## Tomm6, RCG43475 in Rattus norvegicus

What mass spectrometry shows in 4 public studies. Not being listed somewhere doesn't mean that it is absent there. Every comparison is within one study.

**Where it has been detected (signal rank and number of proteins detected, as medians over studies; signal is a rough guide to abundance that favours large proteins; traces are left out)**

cardiomyocytes | rank 1700 of 4000 (1 study)
hippocampus | rank 3300 of 6800 (2 studies, 1500 to 5000)
left ventricle | rank 3500 of 5400 (1 study)